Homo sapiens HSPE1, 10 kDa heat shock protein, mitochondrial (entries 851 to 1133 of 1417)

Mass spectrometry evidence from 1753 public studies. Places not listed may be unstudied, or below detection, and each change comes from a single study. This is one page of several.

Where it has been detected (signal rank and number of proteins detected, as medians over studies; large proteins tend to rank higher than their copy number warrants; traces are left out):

- HCCLM3 cells — #1000 of 5800 (1 study)
- glomerulus — #580 of 1800 (5 studies, 79 to 1000)
- alveoli — #510 of 1400 (1 study)
- bronchial epithelial cells (Homo sapiens with Severe acute respiratory syndrome coronavirus 2) — #1000 of 5400 (1 study)
- cervical squamous cell carcinoma cells — #1100 of 6300 (1 study)
- peripheral nerve — #290 of 450 (1 study)
- lymph node — #630 of 2000 (1 study)
- saliva (microbial community with Homo sapiens) — #470 of 1100 (1 study)
- follicular fluid — #440 of 980 (1 study)
- A673 cells — #1100 of 5900 (2 studies, 310 to 1900)
- HEK293T cells (Homo sapiens with Human immunodeficiency virus 2) — #410 of 820 (1 study)
- surgical drain fluid — #590 of 1700 (1 study)
- bronchial epithelial cells (Homo sapiens with Severe acute respiratory syndrome-related coronavirus) — #1100 of 5400 (1 study)
- coronary artery — #440 of 880 (1 study)
- MRC-5 cells (Homo sapiens with Simian adenovirus Y25 with Severe acute respiratory syndrome coronavirus 2) — #1100 of 5900 (1 study)
- osteosarcoma cells — #1300 of 7100 (1 study)
- MUTZ-3 cells — #970 of 4200 (1 study)
- K029A cells — #1200 of 6600 (1 study)
- pancreatic stroma — #690 of 2000 (1 study)
- internal thoracic artery endothelial cells — #850 of 3000 (1 study)
- pancreatic tumor stroma — #680 of 1900 (1 study)
- gingival crevicular fluid — #470 of 880 (1 study)
- tear fluid — #870 of 3000 (5 studies, 540 to 2000)
- blood serum — #500 of 980 (2 studies, 370 to 620)
- 3D bone model — #930 of 3300 (1 study)
- SGBS preadipocytes — #820 of 2600 (1 study)
- HFFF-TERT fibroblasts (Homo sapiens with human cytomegalovirus) — #1200 of 5800 (1 study)
- SUIT-2.028 cells — #690 of 1700 (1 study)
- inner limiting membrane — #430 of 670 (1 study)
- midbrain organoids — #1100 of 4400 (2 studies, 410 to 1800)
- bone marrow stromal cells — #900 of 2800 (2 studies, 400 to 1400)
- saliva — #510 of 900 (5 studies, 220 to 620)
- Patu-T cells — #920 of 2800 (1 study)
- neutrophils — #940 of 2900 (3 studies, 640 to 1200)
- mitral valve — #770 of 1900 (2 studies, 330 to 1200)
- BJ fibroblasts — #890 of 2500 (1 study)
- RERF-LC-KJ cells — #1000 of 3300 (1 study)
- skin dermal-epidermal junction — #550 of 920 (1 study)
- decidua — #790 of 1900 (1 study)
- sweat — #550 of 920 (2 studies, 550 to 560)
- tumor interstitial fluid — #870 of 2200 (1 study)
- cerebrospinal fluid — #580 of 1000 (7 studies, 510 to 970)
- urothelial tumoroids — #1200 of 3800 (1 study)
- uterosacral ligament — #560 of 870 (1 study)
- TIG-3 cells — #1600 of 6700 (1 study)
- drain fluid — #740 of 1500 (1 study)
- temporal cortex — #1400 of 4800 (2 studies, 380 to 2400)
- iris — #1200 of 2800 (1 study)
- giant cell tumor of bone cells — #1900 of 7000 (1 study)
- iPSC-derived cardioids — #1500 of 4600 (1 study)
- myospheres — #1100 of 2500 (1 study)
- mural thrombus — #940 of 1700 (1 study)
- HLE-B3 cells — #1500 of 4600 (1 study)
- fibroblasts (Homo sapiens with Murine respirovirus) — #2000 of 7300 (1 study)
- pleura — #1800 of 5500 (1 study)
- OCI-Ly1 cells — #2200 of 7900 (1 study)
- meibomian gland carcinoma cells — #1500 of 3800 (1 study)
- JJN-3 cells — #2300 of 8400 (1 study)
- amniotic fluid cells — #1100 of 1800 (3 studies, 18 to 1100)
- embryoid bodies — #2200 of 7200 (1 study)
- NCI-H929 cells — #2500 of 8500 (1 study)
- bile — #1200 of 2000 (2 studies, 950 to 1500)
- WI-38 cells — #1400 of 2500 (1 study)
- urine — #1400 of 2400 (3 studies, 1000 to 1500)
- HFF cells infected with parasites (Toxoplasma gondii with Homo sapiens) — #1800 of 4000 (1 study)
- dental plaque (microbial community with Homo sapiens) — #1500 of 2500 (1 study)
- A549-hACE2 cells (Homo sapiens with Severe acute respiratory syndrome coronavirus 2) — #2500 of 6700 (1 study)
- osteoblasts — #2600 of 7100 (1 study)
- bone marrow stromal stem cells — #1900 of 3700 (1 study)
- A549-hACE2 cells — #2600 of 6700 (1 study)
- hTERT-BJ-5ta fibroblasts — #1600 of 2300 (1 study)
- blood — #2100 of 3400 (1 study)
- LM2 cells — #4300 of 7100 (1 study)

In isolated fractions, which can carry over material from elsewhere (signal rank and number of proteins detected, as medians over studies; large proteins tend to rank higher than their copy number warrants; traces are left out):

- K562 cells, mitochondria soluble fraction — #1 of 2200 (1 study)
- HD-MB03 cells, nucleus — #1 of 2200 (1 study)
- MCF-12F cells, mitochondria — #2 of 2100 (1 study)
- HEK293F cells, microsomes — #3 of 3500 (1 study)
- HEK293T cells, mitochondria — #3 of 2800 (3 studies, 2 to 10)
- K562 cells, mitochondria insoluble fraction — #3 of 2700 (1 study)
- MDA-MB-231 cells, membranes — #4 of 4300 (1 study)
- U2OS cells, mitochondrial membranes — #4 of 3600 (1 study)
- induced pluripotent stem cells, mitochondria-enriched membranes — #4 of 3300 (1 study)
- U2OS cells, mitochondria-enriched membranes — #6 of 3900 (1 study)
- umbilical vein endothelial cells, mitochondria (Homo sapiens with Acinetobacter baumannii) — #6 of 2600 (1 study)
- HAP1 cells, mitochondria — #10 of 2700 (1 study)
- HEK293 cells, mitochondria — #11 of 3100 (6 studies, 1 to 19)
- K562 cells, mitochondria — #11 of 3100 (1 study)
- umbilical vein endothelial cells, mitochondria — #11 of 2900 (1 study)
- HEK293 cells, soluble fraction — #21 of 4300 (1 study)
- MDA-MB-231 cells, mitochondria — #18 of 2100 (1 study)
- BLaER1 cells, chromatin — #30 of 4800 (1 study)
- HEK293 cells, nucleoplasm — #28 of 3700 (2 studies, 23 to 32)
- hippocampus, lysis buffer extract — #30 of 4300 (1 study)
- fibroblasts, mitochondria-enriched membranes — #28 of 3100 (1 study)
- fibroblasts, mitochondria — #26 of 2300 (1 study)
- DOK cells, migrasomes — #29 of 2300 (1 study)
- T47D cells, mitochondria — #29 of 2100 (1 study)
- 16HBE14o- cells, microvesicles — #40 of 3800 (1 study)
- stomach, ultrafiltrate fraction (<10 kDa) — #16 of 410 (1 study)
- liver, S9 fraction — #25 of 850 (1 study)
- hippocampus, RIPA buffer extract — #56 of 4200 (1 study)
- substantia nigra, neuromelanin granules — #38 of 1800 (1 study)
- engineered vascular tissue, soluble extract — #88 of 8100 (1 study)
- NCCIT cells, membranes — #58 of 3400 (1 study)
- MIA PaCa-2 cells, soluble fraction — #45 of 2000 (1 study)
- KG-1a cells, SMA-resistant membranes — #56 of 2700 (1 study)
- foreskin fibroblasts, cytoplasm — #84 of 5900 (1 study)
- kidney organoids, cellular fraction — #72 of 4100 (1 study)
- pancreatic ductal adenocarcinoma cells, secretome — #65 of 3100 (1 study)
- neuroblastoma tumoroids, culture medium — #41 of 1200 (1 study)
- MCF7 cells, membrane and organelle fraction — #50 of 1800 (1 study)
- apoptotic bodies, extracellular vesicles — #56 of 2200 (1 study)
- NCI-H358 tumoroids, extracellular matrix extract — #64 of 2500 (1 study)
- HEK293F cells, cytoplasm — #110 of 5700 (1 study)
- HEK293 cells, nucleus — #55 of 1200 (1 study)
- lung cancer cell lines, culture medium — #110 of 4100 (1 study)
- pancreatic cancer cell lines, culture medium — #110 of 4100 (1 study)
- liver, low-speed pellet — #100 of 3600 (1 study)
- HCT116 cells, nucleus — #100 of 3500 (3 studies, 46 to 410)
- 16HBE14o- cells, microvesicles (Homo sapiens with Mycobacteroides abscessus) — #120 of 4500 (1 study)
- THP-1 cells, culture medium — #83 of 2000 (1 study)
- HepG2 cells, culture medium — #64 of 1100 (1 study)
- colorectal cancer cell lines, culture medium — #120 of 4100 (1 study)
- trophectoderm stem cells, nanovesicles — #87 of 2100 (1 study)
- activated naive B cells, membranes — #33 of 290 (1 study)
- brain microvascular endothelial cells, culture medium — #80 of 1700 (1 study)
- MCF7 cells, nucleus — #62 of 980 (1 study)
- liver, RIPA-soluble fraction — #94 of 2200 (1 study)
- breast cancer cell lines, culture medium — #76 of 1500 (1 study)
- SW480 cells, culture medium — #120 of 3700 (2 studies, 79 to 160)
- U937 cells, culture medium — #93 of 2100 (1 study)
- Caco-2 cells, culture medium — #92 of 2100 (2 studies, 29 to 160)
- K562 cells, lysosomes — #130 of 3700 (1 study)
- iPSC-derived astrocytes, culture medium — #120 of 3100 (1 study)
- primary hepatocytes, culture medium — #62 of 870 (1 study)
- OE21 cells, culture medium — #74 of 1200 (1 study)
- A549 cells, late endosomes (Homo sapiens with Influenza A virus) — #190 of 7200 (1 study)
- frontal cortex, aggregate-depleted supernatant — #89 of 1500 (1 study)
- HL-60 cells, nucleus — #100 of 1900 (1 study)
- liver, mitochondria — #52 of 480 (1 study)
- KM12L4a cells, culture medium — #120 of 2700 (1 study)
- HCT116 cells, mitochondria — #100 of 1900 (2 studies, 7 to 200)
- OMM2.5 cells, extracellular vesicles — #95 of 1600 (1 study)
- THP-1 macrophages, culture medium — #75 of 970 (3 studies, 12 to 110)
- Jurkat cells, SMA-resistant membranes — #93 of 1500 (1 study)
- Jurkat cells, extracellular vesicles — #160 of 4600 (1 study)
- tumoroids, culture medium — #67 of 760 (1 study)
- metastatic melanoma tissue, extracellular vesicles — #190 of 6000 (1 study)
- LoVo cells, culture medium — #110 of 2100 (1 study)
- cerebral cortex, synaptoneurosomes — #180 of 5400 (1 study)
- HL-60 cells, SMA-resistant membranes — #92 of 1400 (1 study)
- HEK293T cells, lysosomes — #130 of 2700 (1 study)
- MCF-7 cells, extracellular vesicles — #92 of 1200 (2 studies, 58 to 120)
- NALM-6 cells, SMA-resistant membranes — #63 of 580 (1 study)
- A549 cells, culture medium — #140 of 2900 (2 studies, 48 to 240)
- prostate cancer cells, culture medium — #160 of 3600 (2 studies, 150 to 180)
- U2OS cells, mitochondria — #120 of 2100 (1 study)
- PC-3 cells, membranes — #180 of 4600 (1 study)
- myeloma plasma cells, cell surface — #120 of 2000 (1 study)
- K562 cells, NP-40-soluble fraction — #210 of 5400 (1 study)
- BV-173 cells, cell surface — #140 of 2500 (1 study)
- retina, lysis buffer extract — #190 of 4400 (1 study)
- SH-SY5Y cells, mitochondria — #160 of 3000 (1 study)
- MCF-7 cells, culture medium — #72 of 580 (1 study)
- RPMI 8226 cells, cell surface — #160 of 2900 (2 studies, 100 to 220)
- virions (Zaire ebolavirus with Homo sapiens) — #180 of 3300 (1 study)
- SK-N-BE(2)-C cells, plasma membrane — #220 of 4900 (1 study)
- stomach, ultrafiltrate below 10 kDa — #130 of 1700 (1 study)
- BxPC-3 cells, culture medium — #160 of 2600 (1 study)
- MM.1S cells, cell surface — #170 of 2900 (1 study)
- brain microvascular endothelial cells, extracellular vesicles — #150 of 2200 (2 studies, 110 to 200)
- angular gyrus, Sarkosyl-soluble fraction — #210 of 4000 (1 study)
- 16HBE14o- cells, extracellular vesicles — #110 of 1200 (1 study)
- COLO 205 cells, culture medium — #160 of 2200 (1 study)
- colorectal cancer organoids, culture medium — #210 of 3700 (1 study)
- iPSC-derived cardiac fibroblast matrix, decellularized extracellular matrix — #260 of 5700 (1 study)
- HaCaT cells, culture medium — #110 of 980 (2 studies, 97 to 120)
- HCT116 cells, cytoplasm — #190 of 3000 (2 studies, 48 to 330)
- spinal cord, synaptoneurosomes — #260 of 5500 (1 study)
- cancer-associated fibroblasts, culture medium — #230 of 4100 (1 study)
- pancreatic cancer cells, culture medium — #130 of 1300 (1 study)
- PLB-985 cells, extracellular vesicles (Homo sapiens with Aspergillus fumigatus) — #140 of 1500 (1 study)
- HEK293T cells, mitoribosomes — #87 of 580 (1 study)
- Huh7 cells, culture medium — #140 of 1400 (1 study)
- LS1034 cells, culture medium — #280 of 5700 (1 study)
- cancer-associated myofibroblasts, culture medium — #120 of 1000 (1 study)
- glioblastoma cells, mitochondria-associated membranes — #320 of 7500 (1 study)
- MIA PaCa-2 cells, membranes — #180 of 2300 (1 study)
- PLB-985 cells, extracellular vesicles — #150 of 1500 (1 study)
- kidney organoids, extracellular matrix — #230 of 3500 (1 study)
- HCT116 cells, membranes — #210 of 3100 (2 studies, 210 to 220)
- K562 cells, SMA-resistant membranes — #100 of 710 (1 study)
- angular gyrus, sarkosyl-insoluble fraction — #340 of 7500 (1 study)
- HS-5 cells, culture medium — #170 of 1900 (1 study)
- pancreatic cancer stem cells, culture medium — #150 of 1400 (1 study)
- white matter, extracellular vesicles — #240 of 3500 (1 study)
- substantia nigra pars compacta, neuromelanin granules — #150 of 1200 (1 study)
- NCI-H2081 cells, culture medium — #160 of 1400 (1 study)
- WI-26 fibroblasts, culture medium — #200 of 2000 (1 study)
- U2OS cells, nucleus — #250 of 3100 (1 study)
- amniotic mesenchymal stem cells, culture medium — #140 of 970 (1 study)
- HCC4018 cells, culture medium — #170 of 1500 (1 study)
- amniotic epithelial cells, culture medium — #140 of 890 (1 study)
- IMR-90 cells, soluble fraction — #380 of 7100 (1 study)
- SH-SY5Y cells, extracellular neuromelanin-like granules — #210 of 1900 (1 study)
- A549 cells, early endosomes (Homo sapiens with Influenza A virus) — #430 of 7400 (1 study)
- MOLM-13 cells, mitochondria — #230 of 2100 (1 study)
- HT-29 cells, culture medium — #240 of 2200 (1 study)
- SK-OV-3 cells, extracellular vesicles — #180 of 1200 (1 study)
- liver, RIPA-insoluble fraction — #210 of 1600 (1 study)
- LAPC-4 cells, extracellular vesicles — #390 of 5600 (1 study)
- glomerulus, cellular fraction — #250 of 2300 (1 study)
- pancreatic cells, culture medium — #100 of 370 (1 study)
- U2OS cells, microtubule-enriched residue — #280 of 2800 (1 study)
- substantia nigra, synaptosomes — #180 of 1100 (1 study)
- coronary artery endothelial cells, nucleus — #180 of 1200 (1 study)
- MIA PaCa-2 cells, culture medium — #280 of 2600 (2 studies, 270 to 280)
- frontal cortex, sarkosyl-insoluble fraction — #200 of 1400 (2 studies, 140 to 270)
- brain, total lysate — #180 of 1100 (1 study)
- SiHa cells, cytoplasm — #260 of 2200 (1 study)
- SK-N-AS cells, plasma membrane — #370 of 4400 (1 study)
- induced pluripotent stem cells, culture medium — #230 of 1600 (1 study)
- MDA-MB-231 cells, culture medium — #280 of 2300 (4 studies, 48 to 600)
- glioblastoma cells, culture medium — #280 of 2300 (2 studies, 210 to 340)
- myotubes, culture medium — #300 of 2500 (1 study)
- HNSCC cell lines, culture medium — #320 of 3000 (1 study)
- dental pulp stem cells, culture medium — #280 of 2300 (1 study)
- liver, microsomes — #370 of 3800 (1 study)
- N/TERT keratinocytes, culture medium — #160 of 740 (1 study)
- TOM-1 cells, cell surface — #290 of 2300 (1 study)
- retina, RIPA buffer extract — #410 of 4600 (1 study)
- LN-308 cells, culture medium — #200 of 1100 (1 study)
- blood plasma, extracellular vesicles — #190 of 930 (5 studies, 120 to 660)
- keratinocytes, culture medium — #260 of 1600 (1 study)
- endothelial cell-pericyte junctions, cell-cell junctions — #160 of 630 (1 study)
- RKO cells, culture medium — #300 of 2200 (1 study)
- fibroblasts, organelles — #530 of 6700 (1 study)
- N/TERT keratinocytes, cell surface — #350 of 2800 (1 study)
- brain, sarkosyl-insoluble fraction — #330 of 2500 (1 study)
- IMR-90 cells, lysosomes — #240 of 1300 (1 study)
- C-33 A cells, cytoplasm — #330 of 2300 (1 study)
- KU812 cells, RNA-binding proteome — #260 of 1400 (1 study)
- breast cancer bone metastatic cells, Dact1 condensates — #230 of 1100 (1 study)
- SEM cells, cell surface — #340 of 2400 (1 study)
- kidney tubulointerstitium, cellular fraction — #310 of 2000 (1 study)
- 1411H cells, culture medium — #220 of 990 (1 study)
- HEK293 cells, Sarkosyl-soluble fraction — #400 of 3300 (1 study)
- circulating angiogenic cells, culture medium — #240 of 1100 (1 study)
- skeletal muscle, mitochondria-enriched fraction — #240 of 1100 (1 study)
- caudate nucleus, extracellular vesicles — #210 of 840 (1 study)
- HCC4011 cells, culture medium — #210 of 850 (1 study)
- DiFi cells, supermeres — #240 of 1100 (2 studies, 100 to 380)
- HBEC34-KT cells, culture medium — #270 of 1400 (1 study)
- HCT116 cells, culture medium — #360 of 2400 (2 studies, 300 to 410)
- bone marrow mesenchymal stromal cells, culture medium — #320 of 1900 (1 study)
- RS4;11 cells, cell surface — #380 of 2600 (1 study)
- fibroblasts, organelles (Homo sapiens with Murine respirovirus) — #610 of 6700 (1 study)
- L363 cells, cell surface — #410 of 3000 (1 study)
- NBL-S cells, plasma membrane — #530 of 4800 (1 study)
- MDA-MB-231 cells, cytosol — #490 of 4200 (1 study)
- Man-13 embryonic stem cells, culture medium — #370 of 2300 (1 study)
- Brodmann area 39 cortex, sarkosyl-insoluble fraction — #270 of 1200 (1 study)
- neuroblastoma xenograft, plasma membrane — #500 of 4300 (1 study)
- AMO-1 cells, cell surface — #400 of 2600 (3 studies, 110 to 430)
- HEK293 cells, extracellular vesicles — #220 of 770 (1 study)
- gastric mucus, mucus — #250 of 970 (1 study)
- appendix, lysosome-enriched fraction — #370 of 2100 (1 study)
- fetal cortex cerebroids, soluble ECM fraction — #420 of 2800 (1 study)
- stem cells from human exfoliated deciduous teeth, culture medium — #370 of 2100 (1 study)
- PC-3 cells, extracellular vesicles — #480 of 3600 (1 study)
- MDA-MB-231 cells, nucleus — #550 of 4600 (1 study)
- vascular smooth muscle cells, extracellular vesicles — #510 of 3900 (1 study)
- BEAS-2B cells, cytoplasm — #510 of 3800 (1 study)
- trophectoderm stem cells, extracellular vesicles — #390 of 2300 (1 study)
- HEK293 cells, exported nanoparticle-condensate complexes — #420 of 2500 (1 study)
- Caco-2 cells, extracellular vesicles — #340 of 1700 (1 study)
- JEG-3 cells, extracellular vesicles (Homo sapiens with Zika virus) — #340 of 1600 (1 study)
- prefrontal cortex, extracellular vesicles — #240 of 820 (1 study)
- pancreatic stellate cells, culture medium — #390 of 2100 (1 study)
- iPSC-derived motor neurons, synaptosomes — #490 of 3300 (1 study)
- HEK293 cells, culture medium — #430 of 2500 (1 study)
- ASC52telo cells, extracellular vesicles — #520 of 3700 (1 study)
- SU-DHL-5 cells, chromatin — #500 of 3400 (1 study)